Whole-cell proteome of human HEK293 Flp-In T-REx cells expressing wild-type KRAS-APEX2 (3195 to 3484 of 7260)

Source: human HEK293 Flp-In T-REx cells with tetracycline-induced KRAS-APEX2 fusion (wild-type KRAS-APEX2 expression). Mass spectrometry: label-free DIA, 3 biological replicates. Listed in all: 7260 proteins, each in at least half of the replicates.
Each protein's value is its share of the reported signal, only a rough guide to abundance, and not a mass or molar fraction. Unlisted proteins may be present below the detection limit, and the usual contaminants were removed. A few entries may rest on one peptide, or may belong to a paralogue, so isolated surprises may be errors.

rank,symbol,name,amount (ppm),found in
3195,FAM133A/FAM133B,Protein FAM133A,32,3/3
3196,CCNK,Cyclin-K,32,3/3
3197,NT5C3B,7-methylguanosine phosphate-specific 5'-nucleotidase,32,3/3
3198,NRM,Nurim,32,3/3
3199,ANAPC7,Anaphase-promoting complex subunit 7,32,3/3
3200,WDR4,tRNA (guanine-N(7)-)-methyltransferase non-catalytic subunit WDR4,32,3/3
3201,ATG7,Ubiquitin-like modifier-activating enzyme ATG7,32,3/3
3202,RTN4R,Reticulon-4 receptor,32,3/3
3203,XPO6,Exportin-6,32,3/3
3204,MRPL40,Large ribosomal subunit protein mL40,32,3/3
3205,EARS2,"Nondiscriminating glutamyl-tRNA synthetase EARS2, mitochondrial",32,3/3
3206,RANBP6,Ran-binding protein 6,32,3/3
3207,RSRC2,Arginine/serine-rich coiled-coil protein 2,32,3/3
3208,DCP2,m7GpppN-mRNA hydrolase,32,3/3
3209,SMARCD1,SWI/SNF-related matrix-associated actin-dependent regulator of chromatin subfamily D member 1,32,3/3
3210,SRPK2,SRSF protein kinase 2,32,3/3
3211,TP53BP1,TP53-binding protein 1,32,3/3
3212,SLC39A14,Metal cation symporter ZIP14,31,3/3
3213,SLC4A1AP,Kanadaptin,31,3/3
3214,C1orf198,Uncharacterized protein C1orf198,31,3/3
3215,GUSB,Beta-glucuronidase,31,3/3
3216,PTGR2,Prostaglandin reductase 2,31,3/3
3217,CPPED1,Serine/threonine-protein phosphatase CPPED1,31,3/3
3218,PBRM1,Protein polybromo-1,31,3/3
3219,C5orf22,UPF0489 protein C5orf22,31,3/3
3220,MRPL46,Large ribosomal subunit protein mL46,31,3/3
3221,EXOC4,Exocyst complex component 4,31,3/3
3222,ETFDH,"Electron transfer flavoprotein-ubiquinone oxidoreductase, mitochondrial",31,3/3
3223,PAF1,RNA polymerase II-associated factor 1 homolog,31,3/3
3224,RIF1,Telomere-associated protein RIF1,31,3/3
3225,MEAK7,MTOR-associated protein MEAK7,31,3/3
3226,ABHD14B,Putative protein-lysine deacylase ABHD14B,31,3/3
3227,ABRAXAS2,BRISC complex subunit Abraxas 2,31,3/3
3228,USP48,Ubiquitin carboxyl-terminal hydrolase 48,31,3/3
3229,LLGL1,Lethal(2) giant larvae protein homolog 1,31,3/3
3230,S100A10,Protein S100-A10,31,3/3
3231,FAIM,Fas apoptotic inhibitory molecule 1,31,3/3
3232,RNF20,E3 ubiquitin-protein ligase BRE1A,31,3/3
3233,HDGFL3,Hepatoma-derived growth factor-related protein 3,31,3/3
3234,MZT2B/MZT2A,Mitotic-spindle organizing protein 2B,31,3/3
3235,CAMK1/CAMK1D,Calcium/calmodulin-dependent protein kinase type 1,31,3/3
3236,DDX11/DDX11L8/DDX12P,ATP-dependent DNA helicase DDX11,31,3/3
3237,NME2P1,Putative nucleoside diphosphate kinase,31,3/3
3238,POLR2I,DNA-directed RNA polymerase II subunit RPB9,31,3/3
3239,EIF2B4,Translation initiation factor eIF2B subunit delta,31,3/3
3240,GNPAT,Dihydroxyacetone phosphate acyltransferase,31,3/3
3241,FKBP7,Peptidyl-prolyl cis-trans isomerase FKBP7,31,3/3
3242,TSPAN6,Tetraspanin-6,31,3/3
3243,DHODH,"Dihydroorotate dehydrogenase (quinone), mitochondrial",31,3/3
3244,PPM1A,Protein phosphatase 1A,31,3/3
3245,SUMF2,Inactive C-alpha-formylglycine-generating enzyme 2,31,3/3
3246,NACC1,Nucleus accumbens-associated protein 1,31,3/3
3247,SPOUT1,28S rRNA (uridine-N(3))-methyltransferase,31,3/3
3248,OSBPL9,Oxysterol-binding protein-related protein 9,31,3/3
3249,POU2F1/POU2F3,"POU domain, class 2, transcription factor 1",31,3/3
3250,SCAMP1,Secretory carrier-associated membrane protein 1,31,3/3
3251,ABHD11,sn-1-specific diacylglycerol lipase ABHD11,31,3/3
3252,RFX1/RFX2/RFX3,MHC class II regulatory factor RFX1,31,3/3
3253,CYFIP2,Cytoplasmic FMR1-interacting protein 2,31,3/3
3254,GOLM1,Golgi membrane protein 1,31,3/3
3255,CRELD2,Protein disulfide isomerase CRELD2,31,3/3
3256,TRIM26,Tripartite motif-containing protein 26,31,3/3
3257,STX8,Syntaxin-8,31,3/3
3258,VCAN,Versican core protein,31,3/3
3259,CETN2,Centrin-2,31,3/3
3260,RAB33B,Ras-related protein Rab-33B,31,3/3
3261,RCOR1,REST corepressor 1,31,3/3
3262,RNASEH2B,Ribonuclease H2 subunit B,31,3/3
3263,DCK,Deoxycytidine kinase,31,3/3
3264,DENND3,DENN domain-containing protein 3,31,3/3
3265,DHX37,Probable ATP-dependent RNA helicase DHX37,31,3/3
3266,NEFL,Neurofilament light polypeptide,31,3/3
3267,TRAPPC2L,Trafficking protein particle complex subunit 2-like protein,31,3/3
3268,KIF16B,Kinesin-like protein KIF16B,31,3/3
3269,COQ7,"NADPH-dependent 3-demethoxyubiquinone 3-hydroxylase, mitochondrial",31,3/3
3270,SMARCD2,SWI/SNF-related matrix-associated actin-dependent regulator of chromatin subfamily D member 2,31,3/3
3271,VPS28,Vacuolar protein sorting-associated protein 28 homolog,31,3/3
3272,ZC3H4,Zinc finger CCCH domain-containing protein 4,31,3/3
3273,RPP38,Ribonuclease P protein subunit p38,30,3/3
3274,TPX2,Targeting protein for Xklp2,30,3/3
3275,TRAPPC6B,Trafficking protein particle complex subunit 6B,30,3/3
3276,MRPS12,Small ribosomal subunit protein uS12m,30,3/3
3277,MRPL30,Large ribosomal subunit protein uL30m,30,3/3
3278,THYN1,Thymocyte nuclear protein 1,30,3/3
3279,CRLF3,Cytokine receptor-like factor 3,30,3/3
3280,KIF4A/KIF4B,Chromosome-associated kinesin KIF4A,30,3/3
3281,ARID1A,AT-rich interactive domain-containing protein 1A,30,3/3
3282,MGAT2,"Alpha-1,6-mannosyl-glycoprotein 2-beta-N-acetylglucosaminyltransferase",30,3/3
3283,ZW10,Centromere/kinetochore protein zw10 homolog,30,3/3
3284,MRPL48,Large ribosomal subunit protein mL48,30,3/3
3285,GMPPA,Mannose-1-phosphate guanylyltransferase regulatory subunit alpha,30,3/3
3286,KNOP1,Lysine-rich nucleolar protein 1,30,3/3
3287,ACP6,Lysophosphatidic acid phosphatase type 6,30,3/3
3288,PPP1R12C,Protein phosphatase 1 regulatory subunit 12C,30,3/3
3289,EMC7,Endoplasmic reticulum membrane protein complex subunit 7,30,3/3
3290,BMI1,Polycomb complex protein BMI-1,30,3/3
3291,ARIH1,E3 ubiquitin-protein ligase ARIH1,30,3/3
3292,SAMD4B,Protein Smaug homolog 2,30,3/3
3293,PHKA1,"Phosphorylase b kinase regulatory subunit alpha, skeletal muscle isoform",30,3/3
3294,SREK1,Splicing regulatory glutamine/lysine-rich protein 1,30,3/3
3295,SMC5,Structural maintenance of chromosomes protein 5,30,3/3
3296,DDX10,Probable ATP-dependent RNA helicase DDX10,30,3/3
3297,LPCAT2,Lysophosphatidylcholine acyltransferase 2,30,3/3
3298,NDC1,Nucleoporin NDC1,30,3/3
3299,MOCS3,Adenylyltransferase and sulfurtransferase MOCS3,30,3/3
3300,SDC2,Syndecan-2,30,3/3
3301,RGPD3/RGPD4,RanBP2-like and GRIP domain-containing protein 3,30,2/3
3302,HAUS5,HAUS augmin-like complex subunit 5,30,3/3
3303,CHID1,Chitinase domain-containing protein 1,30,3/3
3304,SLC25A21,Mitochondrial 2-oxodicarboxylate carrier,30,3/3
3305,PML,Protein PML,30,3/3
3306,STEAP3,Metalloreductase STEAP3,30,3/3
3307,CEP41,Centrosomal protein of 41 kDa,30,3/3
3308,CDCA8,Borealin,30,3/3
3309,PTP4A1,Protein tyrosine phosphatase type IVA 1,30,3/3
3310,PLK1,Serine/threonine-protein kinase PLK1,30,3/3
3311,TRMT61A,tRNA (adenine(58)-N(1))-methyltransferase catalytic subunit TRMT61A,30,3/3
3312,QSOX2,Sulfhydryl oxidase 2,30,3/3
3313,E2F4,Transcription factor E2F4,30,3/3
3314,LEMD3,Inner nuclear membrane protein Man1,30,3/3
3315,ABCB10,"ATP-binding cassette sub-family B member 10, mitochondrial",30,3/3
3316,MAEA,E3 ubiquitin-protein transferase MAEA,30,3/3
3317,TAOK1,Serine/threonine-protein kinase TAO1,30,3/3
3318,ERG28,Ergosterol biosynthetic protein 28 homolog,30,3/3
3319,FHIP2A,FHF complex subunit HOOK interacting protein 2A,30,3/3
3320,PIGS,GPI-anchor transamidase component PIGS,30,3/3
3321,TEDC1,Tubulin epsilon and delta complex protein 1,30,3/3
3322,XXYLT1,Xyloside xylosyltransferase 1,30,3/3
3323,RBMS1,"RNA-binding motif, single-stranded-interacting protein 1",30,3/3
3324,AFG2A,ATPase family gene 2 protein homolog A,30,3/3
3325,NUDT16L1,Tudor-interacting repair regulator protein,30,3/3
3326,MTHFS,5-formyltetrahydrofolate cyclo-ligase,30,3/3
3327,SAP30BP,SAP30-binding protein,30,3/3
3328,MECP2,Methyl-CpG-binding protein 2,30,3/3
3329,STXBP3,Syntaxin-binding protein 3,30,3/3
3330,EXOC2,Exocyst complex component 2,30,3/3
3331,PGGT1B,Geranylgeranyl transferase type-1 subunit beta,30,3/3
3332,ACYP2,Acylphosphatase-2,30,3/3
3333,MYADM,Myeloid-associated differentiation marker,30,3/3
3334,TFCP2/TFCP2L1,Alpha-globin transcription factor CP2,30,3/3
3335,DCTN5,Dynactin subunit 5,29,3/3
3336,MRPS21,Small ribosomal subunit protein bS21m,29,3/3
3337,PHF23,PHD finger protein 23,29,3/3
3338,HLTF,Helicase-like transcription factor,29,3/3
3339,PTPN23,Tyrosine-protein phosphatase non-receptor type 23,29,3/3
3340,PARD6G/PARD6B/PARD6A,Partitioning defective 6 homolog gamma,29,3/3
3341,NT5C2,Cytosolic purine 5'-nucleotidase,29,3/3
3342,LRP1,Prolow-density lipoprotein receptor-related protein 1,29,3/3
3343,PI4K2A,Phosphatidylinositol 4-kinase type 2-alpha,29,3/3
3344,PAK1,Serine/threonine-protein kinase PAK 1,29,3/3
3345,NR2C2AP,Nuclear receptor 2C2-associated protein,29,3/3
3346,DBR1,Lariat debranching enzyme,29,3/3
3347,HAX1,HCLS1-associated protein X-1,29,3/3
3348,ASCC3,Activating signal cointegrator 1 complex subunit 3,29,3/3
3349,NAGK,N-acetyl-D-glucosamine kinase,29,3/3
3350,ZBTB25,Zinc finger and BTB domain-containing protein 25,29,3/3
3351,RHOT1,Mitochondrial Rho GTPase 1,29,3/3
3352,MBLAC2,Acyl-coenzyme A thioesterase MBLAC2,29,3/3
3353,ZNG1C/ZNG1A/ZNG1E/…,Zinc-regulated GTPase metalloprotein activator 1C,29,3/3
3354,PRCC,Proline-rich protein PRCC,29,3/3
3355,SLC25A22,Mitochondrial glutamate carrier 1,29,3/3
3356,ATP5PF,"ATP synthase peripheral stalk subunit F6, mitochondrial",29,3/3
3357,CPT2,"Carnitine O-palmitoyltransferase 2, mitochondrial",29,3/3
3358,PPP4R1,Serine/threonine-protein phosphatase 4 regulatory subunit 1,29,3/3
3359,POLE,DNA polymerase epsilon catalytic subunit A,29,3/3
3360,FXN,"Frataxin, mitochondrial",29,3/3
3361,RMDN1,Regulator of microtubule dynamics protein 1,29,3/3
3362,RNF5,E3 ubiquitin-protein ligase RNF5,29,3/3
3363,SLBP,Histone RNA hairpin-binding protein,29,3/3
3364,CNOT6L,CCR4-NOT transcription complex subunit 6-like,29,3/3
3365,TJP2,Tight junction protein 2,29,3/3
3366,STAMBP,STAM-binding protein,29,3/3
3367,PVR,Poliovirus receptor,29,3/3
3368,SEPHS2,"Selenide, water dikinase 2",29,3/3
3369,WLS,Protein wntless homolog,29,3/3
3370,AKAP17A,A-kinase anchor protein 17A,29,3/3
3371,SCML1,Sex comb on midleg-like protein 1,29,3/3
3372,PLOD2,"Procollagen-lysine,2-oxoglutarate 5-dioxygenase 2",29,3/3
3373,SEC24B,Protein transport protein Sec24B,29,3/3
3374,ZCCHC8,Zinc finger CCHC domain-containing protein 8,29,3/3
3375,KBTBD11,Kelch repeat and BTB domain-containing protein 11,29,3/3
3376,WIZ,Protein Wiz,29,3/3
3377,SFXN2,Sideroflexin-2,29,3/3
3378,BCL10,B-cell lymphoma/leukemia 10,29,3/3
3379,ARK2N,Protein ARK2N,29,3/3
3380,LENG1,Leukocyte receptor cluster member 1,29,3/3
3381,AKT2,RAC-beta serine/threonine-protein kinase,29,3/3
3382,WAPL,Wings apart-like protein homolog,29,3/3
3383,TUBGCP3,Gamma-tubulin complex component 3,29,3/3
3384,GSK3B,Glycogen synthase kinase-3 beta,29,3/3
3385,KDM2A,Lysine-specific demethylase 2A,29,3/3
3386,CIP2A,Protein CIP2A,29,3/3
3387,CHD1L,Chromodomain-helicase-DNA-binding protein 1-like,29,3/3
3388,SPDL1,Protein Spindly,29,3/3
3389,CDK2AP1/CDK2AP2,Cyclin-dependent kinase 2-associated protein 1,29,3/3
3390,BRAP,BRCA1-associated protein,29,3/3
3391,AURKB,Aurora kinase B,29,3/3
3392,HTT,Huntingtin,29,3/3
3393,ACAA1,"3-ketoacyl-CoA thiolase, peroxisomal",29,3/3
3394,POGZ,Pogo transposable element with ZNF domain,29,3/3
3395,PCYOX1L,Prenylcysteine oxidase 1-like,29,3/3
3396,PLCB3,"1-phosphatidylinositol 4,5-bisphosphate phosphodiesterase beta-3",29,3/3
3397,RPS6KA1,Ribosomal protein S6 kinase alpha-1,29,3/3
3398,CCDC50,Coiled-coil domain-containing protein 50,29,3/3
3399,MGMT,Methylated-DNA--protein-cysteine methyltransferase,29,3/3
3400,EXD2,Exonuclease 3'-5' domain-containing protein 2,29,3/3
3401,ARMC6,Armadillo repeat-containing protein 6,29,3/3
3402,GPX4,Phospholipid hydroperoxide glutathione peroxidase GPX4,29,3/3
3403,XPO4,Exportin-4,29,3/3
3404,DNAJC21,DnaJ homolog subfamily C member 21,29,3/3
3405,CPSF1,Cleavage and polyadenylation specificity factor subunit 1,29,3/3
3406,SDAD1,Protein SDA1 homolog,28,3/3
3407,WDR55,WD repeat-containing protein 55,28,3/3
3408,PDK1,"[Pyruvate dehydrogenase (acetyl-transferring)] kinase isozyme 1, mitochondrial",28,3/3
3409,ATP5MC1/ATP5MC3/ATP5MC2,"ATP synthase F(0) complex subunit C1, mitochondrial",28,3/3
3410,STRN4,Striatin-4,28,3/3
3411,COG8,Conserved oligomeric Golgi complex subunit 8,28,3/3
3412,HNRNPLL,Heterogeneous nuclear ribonucleoprotein L-like,28,3/3
3413,SCCPDH,Saccharopine dehydrogenase-like oxidoreductase,28,3/3
3414,KAT6B/DPF1/DPF3/…,Histone acetyltransferase KAT6B,28,3/3
3415,NAA20,N-alpha-acetyltransferase 20,28,3/3
3416,STEEP1,STING ER exit protein,28,3/3
3417,ARHGEF7,Rho guanine nucleotide exchange factor 7,28,3/3
3418,RIOK1,Serine/threonine-protein kinase RIO1,28,3/3
3419,PROCR,Endothelial protein C receptor,28,3/3
3420,ARRB2,Beta-arrestin-2,28,3/3
3421,NXN,Nucleoredoxin,28,3/3
3422,VPS45,Vacuolar protein sorting-associated protein 45,28,3/3
3423,WASHC3,WASH complex subunit 3,28,3/3
3424,RRP8,Ribosomal RNA-processing protein 8,28,3/3
3425,KIFC1,Kinesin-like protein KIFC1,28,3/3
3426,LARP4,La-related protein 4,28,3/3
3427,MTPAP,"Poly(A) RNA polymerase, mitochondrial",28,3/3
3428,ARHGAP8,Rho GTPase-activating protein 8,28,3/3
3429,DCUN1D1,DCN1-like protein 1,28,3/3
3430,TBC1D5,TBC1 domain family member 5,28,3/3
3431,TOE1,Target of EGR1 protein 1,28,3/3
3432,LSG1,Large subunit GTPase 1 homolog,28,3/3
3433,HOOK3,Protein Hook homolog 3,28,3/3
3434,HAUS4,HAUS augmin-like complex subunit 4,28,3/3
3435,ICMT,Protein-S-isoprenylcysteine O-methyltransferase,28,3/3
3436,RGS10,Regulator of G-protein signaling 10,28,3/3
3437,CMTM3,CKLF-like MARVEL transmembrane domain-containing protein 3,28,3/3
3438,TBC1D24,TBC1 domain family member 24,28,3/3
3439,STRIP1,Striatin-interacting protein 1,28,3/3
3440,GTF3C3,General transcription factor 3C polypeptide 3,28,3/3
3441,CYSTM1,Cysteine-rich and transmembrane domain-containing protein 1,28,3/3
3442,NEK7,Serine/threonine-protein kinase Nek7,28,3/3
3443,HSPB1,Heat shock protein beta-1,28,3/3
3444,BCOR,BCL-6 corepressor,28,3/3
3445,ABR,Active breakpoint cluster region-related protein,28,3/3
3446,HMGCL,"Hydroxymethylglutaryl-CoA lyase, mitochondrial",28,3/3
3447,ILK,Scaffold protein ILK,28,3/3
3448,ERC1,ELKS/Rab6-interacting/CAST family member 1,28,3/3
3449,SRA1,Steroid receptor RNA activator 1,28,3/3
3450,SNAPIN,SNARE-associated protein Snapin,28,3/3
3451,DUS1L,tRNA-dihydrouridine(16/17) synthase [NAD(P)(+)]-like,28,3/3
3452,DHRS7B,Dehydrogenase/reductase SDR family member 7B,28,3/3
3453,RMI2,RecQ-mediated genome instability protein 2,28,3/3
3454,YJU2,Splicing factor YJU2,28,3/3
3455,PTDSS2,Phosphatidylserine synthase 2,28,3/3
3456,EXOC8,Exocyst complex component 8,28,3/3
3457,SERPINB7,Serpin B7,28,3/3
3458,LIMS1,LIM and senescent cell antigen-like-containing domain protein 1,28,3/3
3459,SLC30A1,Proton-coupled zinc antiporter SLC30A1,28,3/3
3460,MSI1,RNA-binding protein Musashi homolog 1,28,3/3
3461,ZNF512,Zinc finger protein 512,28,3/3
3462,RRAGC,Ras-related GTP-binding protein C,28,3/3
3463,DERPC,Decreased expression in renal and prostate cancer protein,28,3/3
3464,GET1,Guided entry of tail-anchored proteins factor 1,28,3/3
3465,GNB1L,Guanine nucleotide-binding protein subunit beta-like protein 1,28,3/3
3466,MBOAT7,Membrane-bound acylglycerophosphatidylinositol O-acyltransferase MBOAT7,28,3/3
3467,ACAD11,Acyl-CoA dehydrogenase family member 11,28,3/3
3468,TMTC3,Protein O-mannosyl-transferase TMTC3,28,3/3
3469,AARSD1,Alanyl-tRNA editing protein Aarsd1,28,3/3
3470,MCAT,"Malonyl-CoA-acyl carrier protein transacylase, mitochondrial",28,3/3
3471,PTTG1IP,Pituitary tumor-transforming gene 1 protein-interacting protein,28,3/3
3472,YOD1,Ubiquitin thioesterase OTU1,27,3/3
3473,NKIRAS2,NF-kappa-B inhibitor-interacting Ras-like protein 2,27,3/3
3474,GLCE,D-glucuronyl C5-epimerase,27,3/3
3475,FNTA,Protein farnesyltransferase/geranylgeranyltransferase type-1 subunit alpha,27,3/3
3476,EMC4,ER membrane protein complex subunit 4,27,3/3
3477,C18orf21,UPF0711 protein C18orf21,27,3/3
3478,DPAGT1,UDP-N-acetylglucosamine--dolichyl-phosphate N-acetylglucosaminephosphotransferase,27,3/3
3479,MINDY3,Ubiquitin carboxyl-terminal hydrolase MINDY-3,27,3/3
3480,CCDC51,Mitochondrial potassium channel,27,3/3
3481,RTL8A,Retrotransposon Gag-like protein 8A,27,3/3
3482,RAB31/RAB22A,Ras-related protein Rab-31,27,3/3
3483,PPFIBP1/PPFIBP2,Liprin-beta-1,27,3/3
3484,BPHL,Serine hydrolase BPHL,27,3/3